# Sus scrofa CCHC-type zinc finger nucleic acid binding protein (CNBP)

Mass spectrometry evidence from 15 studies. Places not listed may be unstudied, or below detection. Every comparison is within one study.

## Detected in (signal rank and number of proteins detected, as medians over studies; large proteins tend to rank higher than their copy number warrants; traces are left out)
• skeletal muscle  rank 240 of 780 (1 study)
• longissimus dorsi muscle  rank 710 of 5100 (1 study)
• IPEC-J2 cells (Sus scrofa with Salmonella enterica)  rank 520 of 2100 (1 study)
• IPEC-J2 cells  rank 740 of 2000 (1 study)
• pancreas  rank 1600 of 6500 (2 studies, 560 to 2500)
• jejunum (Sus scrofa domesticus with Porcine epidemic diarrhea virus)  rank 720 of 1300 (1 study)
• pancreatic ductal organoids  rank 2200 of 8300 (1 study)
• jejunum  rank 890 of 1300 (1 study)
• artery  rank 1300 of 2100 (1 study)
• endometrium  rank 2000 of 5100 (1 study)
• lung  rank 2600 of 6100 (1 study)
• lung  rank 2300 of 4600 (1 study)
• liver  rank 2200 of 3700 (2 studies, 1100 to 3200)
• skeletal muscle  rank 2100 of 3000 (1 study)
• cerebral cortex  rank 2700 of 4600 (1 study)